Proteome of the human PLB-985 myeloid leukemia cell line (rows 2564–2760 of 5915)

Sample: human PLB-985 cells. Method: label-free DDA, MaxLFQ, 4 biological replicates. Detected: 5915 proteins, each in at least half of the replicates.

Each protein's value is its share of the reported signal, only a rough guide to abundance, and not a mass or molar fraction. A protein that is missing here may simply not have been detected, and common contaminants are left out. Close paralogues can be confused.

gene_name,protein,amount (ppm)
MRPL24,Large ribosomal subunit protein uL24m,41
MAIP1,"m-AAA protease-interacting protein 1, mitochondrial",41
PSMF1,Proteasome inhibitor PI31 subunit,41
METTL13,eEF1A lysine and N-terminal methyltransferase,41
RABL6,Rab-like protein 6,41
LYN,Tyrosine-protein kinase Lyn,41
PTPN23,Tyrosine-protein phosphatase non-receptor type 23,41
MAK16,Protein MAK16 homolog,41
TXLNG,Gamma-taxilin,41
IST1,IST1 homolog,41
MRPL23,Large ribosomal subunit protein uL23m,41
UPF2,Regulator of nonsense transcripts 2,41
PPP1R9B,Neurabin-2,41
IGBP1,Immunoglobulin-binding protein 1,41
RCSD1,CapZ-interacting protein,41
SETD3,Actin-histidine N-methyltransferase,41
AIF1,Allograft inflammatory factor 1,41
PRPF38A,Pre-mRNA-splicing factor 38A,41
SEPHS1,"Selenide, water dikinase 1",41
TBC1D4,TBC1 domain family member 4,41
GALNT1,Polypeptide N-acetylgalactosaminyltransferase 1,40
RPP30,Ribonuclease P protein subunit p30,40
VPS13A,Intermembrane lipid transfer protein VPS13A,40
ZC3H13,Zinc finger CCCH domain-containing protein 13,40
LARP4B,La-related protein 4B,40
PPIL3,Peptidyl-prolyl cis-trans isomerase-like 3,40
E9PSI1,Transmembrane 9 superfamily member,40
NDUFS8,"NADH dehydrogenase [ubiquinone] iron-sulfur protein 8, mitochondrial",40
PQBP1,Polyglutamine-binding protein 1,40
EXOC7,Exocyst complex component 7,40
NDC80,Kinetochore protein NDC80 homolog,40
FLI1,Friend leukemia integration 1 transcription factor,40
HMBS,Porphobilinogen deaminase,40
ZNF622,Cytoplasmic 60S subunit biogenesis factor ZNF622,40
QSOX1,Sulfhydryl oxidase 1,40
CHCHD2/CHCHD2P9,Coiled-coil-helix-coiled-coil-helix domain-containing protein 2,40
INPPL1,"Phosphatidylinositol 3,4,5-trisphosphate 5-phosphatase 2",40
HEBP1,Heme-binding protein 1,40
PSME3IP1,PSME3-interacting protein,40
PRKCA,Protein kinase C alpha type,40
TERF2,Telomeric repeat-binding factor 2,40
BAG5,BAG family molecular chaperone regulator 5,40
UPF3B,Regulator of nonsense transcripts 3B,40
NDUFA7,NADH dehydrogenase [ubiquinone] 1 alpha subcomplex subunit 7,40
ISG15,Ubiquitin-like protein ISG15,40
HMMR,Hyaluronan mediated motility receptor,40
UBR7,Putative E3 ubiquitin-protein ligase UBR7,40
DDX31,ATP-dependent DNA helicase DDX31,40
SKIC2,Superkiller complex protein 2,40
SACS,Sacsin,40
GOPC,Golgi-associated PDZ and coiled-coil motif-containing protein,40
NFATC2,"Nuclear factor of activated T-cells, cytoplasmic 2",40
CD151,CD151 antigen,40
DNAJC19,Mitochondrial import inner membrane translocase subunit TIM14,40
TMED4,Transmembrane emp24 domain-containing protein 4,40
EIF2AK2,"Interferon-induced, double-stranded RNA-activated protein kinase",40
GPX1,Glutathione peroxidase 1,40
IMP4,U3 small nucleolar ribonucleoprotein protein IMP4,40
GFUS,GDP-L-fucose synthase,40
VPS36,Vacuolar protein-sorting-associated protein 36,40
MFN2,Mitofusin-2,40
ADISSP,Adipose-secreted signaling protein,40
RBM42,RNA-binding protein 42,39
RDH13,Retinol dehydrogenase 13,39
GUSB,Beta-glucuronidase,39
GPHN,Gephyrin,39
PPHLN1,Periphilin-1,39
PRKAG1,5'-AMP-activated protein kinase subunit gamma-1,39
HEATR3,HEAT repeat-containing protein 3,39
NDUFC2/NDUFC2-KCTD14,NADH dehydrogenase [ubiquinone] 1 subunit C2,39
TARBP1,tRNA (guanosine(18)-2'-O)-methyltransferase TARBP1,39
FLOT2,Flotillin-2,39
BRD3,Bromodomain-containing protein 3,39
GTF3A,Transcription factor IIIA,39
SLC7A1,High affinity cationic amino acid transporter 1,39
SNF8,Vacuolar-sorting protein SNF8,39
CDC42BPA,Serine/threonine-protein kinase MRCK alpha,39
RNF126,E3 ubiquitin-protein ligase RNF126,39
RAD23A,UV excision repair protein RAD23 homolog A,39
GMPPA,Mannose-1-phosphate guanylyltransferase regulatory subunit alpha,39
RAB5B,Ras-related protein Rab-5B,39
CASP8,Caspase-8,39
TRAPPC8,Trafficking protein particle complex subunit 8,39
PTGS1,Prostaglandin G/H synthase 1,39
SLC25A19,Mitochondrial thiamine pyrophosphate carrier,39
EML3,Echinoderm microtubule-associated protein-like 3,39
MCU,"Calcium uniporter protein, mitochondrial",39
PHKB,Phosphorylase b kinase regulatory subunit beta,39
NEDD8,NEDD8 ubiquitin like modifier,39
FTO,Alpha-ketoglutarate-dependent dioxygenase FTO,39
KNOP1,Lysine-rich nucleolar protein 1,39
SAR1B,Small COPII coat GTPase SAR1B,39
ACAP2,"Arf-GAP with coiled-coil, ANK repeat and PH domain-containing protein 2",39
LTV1,Protein LTV1 homolog,39
ZC3H4,Zinc finger CCCH domain-containing protein 4,39
PRRC1,Protein PRRC1,39
PAXX,Protein PAXX,38
TKFC,Triokinase/FMN cyclase,38
SRA1,Steroid receptor RNA activator 1,38
TRIP12,E3 ubiquitin-protein ligase TRIP12,38
MT-CO3,Cytochrome c oxidase subunit 3,38
POLE4,DNA polymerase epsilon subunit 4,38
PNO1,RNA-binding protein PNO1,38
TIA1,Cytotoxic granule associated RNA binding protein TIA1,38
IMP3,U3 small nucleolar ribonucleoprotein protein IMP3,38
LEMD2,LEM domain-containing protein 2,38
CLIP1,CAP-Gly domain-containing linker protein 1,38
NXF3,Nuclear RNA export factor 3,38
SNX6,Sorting nexin-6,38
CEP131,Centrosomal protein of 131 kDa,38
CERT1,Ceramide transfer protein,38
OARD1,ADP-ribose glycohydrolase OARD1,38
FXN,"Frataxin, mitochondrial",38
GRK6,G protein-coupled receptor kinase 6,38
PLXNB2,Plexin-B2,38
ACY1,Aminoacylase-1,38
NDUFB6,NADH dehydrogenase [ubiquinone] 1 beta subcomplex subunit 6,38
TIMMDC1,"Complex I assembly factor TIMMDC1, mitochondrial",38
ALDH3A2,Aldehyde dehydrogenase family 3 member A2,38
AZU1,Azurocidin,38
PPP1CC,Serine/threonine-protein phosphatase PP1-gamma catalytic subunit,38
LUZP1,Leucine zipper protein 1,38
COX7A2,"Cytochrome c oxidase subunit 7A2, mitochondrial",38
PTRH2,"Peptidyl-tRNA hydrolase 2, mitochondrial",38
BUD23,18S rRNA (guanine-N(7))-methyltransferase,38
WIZ,Protein Wiz,38
GNPAT,Dihydroxyacetone phosphate acyltransferase,38
PRPF38B,Pre-mRNA-splicing factor 38B,38
BRK1,Protein BRICK1,38
GMPPB,Mannose-1-phosphate guanylyltransferase catalytic subunit beta,38
MAVS,Mitochondrial antiviral-signaling protein,38
SLC43A3,Equilibrative nucleobase transporter 1,38
ATP6V1H,V-type proton ATPase subunit H,38
CNOT3,CCR4-NOT transcription complex subunit 3,37
NIF3L1,NIF3-like protein 1,37
UBE2E1,Ubiquitin-conjugating enzyme E2 E1,37
EXOSC9,Exosome complex component RRP45,37
WDR76,WD repeat-containing protein 76,37
MRPS28,Small ribosomal subunit protein bS1m,37
SLC25A22,Mitochondrial glutamate carrier 1,37
CDC23,Cell division cycle protein 23 homolog,37
ZC3HC1,Zinc finger C3HC-type protein 1,37
MAP7D3,MAP7 domain-containing protein 3,37
TK1,Thymidine kinase,37
ALDH16A1,Aldehyde dehydrogenase family 16 member A1,37
TTC27,Tetratricopeptide repeat protein 27,37
EVL,Ena/VASP-like protein,37
NEK9,Serine/threonine-protein kinase Nek9,37
ZNF516,Zinc finger protein 516,37
FAHD2A,"Oxaloacetate tautomerase FAHD2A, mitochondrial",37
MRPS24,Small ribosomal subunit protein uS3m,37
DENND3,DENN domain-containing protein 3,37
SLC25A11,Mitochondrial 2-oxoglutarate/malate carrier protein,37
DPM1,Dolichol-phosphate mannosyltransferase subunit 1,37
PIK3CG,"Phosphatidylinositol 4,5-bisphosphate 3-kinase catalytic subunit gamma isoform",37
HARS2,"Histidine--tRNA ligase, mitochondrial",37
NCAPD3,Condensin-2 complex subunit D3,37
GGA2,ADP-ribosylation factor-binding protein GGA2,37
PCF11,Pre-mRNA cleavage complex 2 protein Pcf11,37
AGPAT5,1-acyl-sn-glycerol-3-phosphate acyltransferase epsilon,37
REPIN1,DNA-binding protein REPIN1,37
LNPK,Endoplasmic reticulum junction formation protein lunapark,37
NOL9,Polynucleotide 5'-hydroxyl-kinase NOL9,37
INTS4,Integrator complex subunit 4,37
PREX1,"Phosphatidylinositol 3,4,5-trisphosphate-dependent Rac exchanger 1 protein",37
CKAP2,Cytoskeleton-associated protein 2,37
RER1,Protein RER1,37
UBE2Q1,Ubiquitin-conjugating enzyme E2 Q1,37
GLUL,Glutamine synthetase,36
RABGGTA,Geranylgeranyl transferase type-2 subunit alpha,36
VPS11,Vacuolar protein sorting-associated protein 11 homolog,36
ASF1B,Histone chaperone ASF1B,36
ISOC1,Isochorismatase domain-containing protein 1,36
TEX264,Testis-expressed protein 264,36
NDUFS4,"NADH dehydrogenase [ubiquinone] iron-sulfur protein 4, mitochondrial",36
PTPN2,Tyrosine-protein phosphatase non-receptor type 2,36
EIF4G3,Eukaryotic translation initiation factor 4 gamma 3,36
TTC4,Tetratricopeptide repeat protein 4,36
SIRPA,Tyrosine-protein phosphatase non-receptor type substrate 1,36
OTULIN,Ubiquitin thioesterase otulin,36
UTP11,Probable U3 small nucleolar RNA-associated protein 11,36
QRICH1,Transcriptional regulator QRICH1,36
VPS35L,VPS35 endosomal protein-sorting factor-like,36
SLC25A12,"Electrogenic aspartate/glutamate antiporter SLC25A12, mitochondrial",36
QDPR,Dihydropteridine reductase,36
SCML2,Sex comb on midleg-like protein 2,36
IKBKG,NF-kappa-B essential modulator,36
BUD31,Protein BUD31 homolog,36
TTF2,Transcription termination factor 2,36
SYNE1,Nesprin-1,36
CXXC1,CXXC-type zinc finger protein 1,36
DDX49,Probable ATP-dependent RNA helicase DDX49,36
C11orf98,Uncharacterized protein C11orf98,36
LSG1,Large subunit GTPase 1 homolog,36
ACTR8,Actin-related protein 8,36
ZC3H18,Zinc finger CCCH domain-containing protein 18,36
SAAL1,Protein SAAL1,36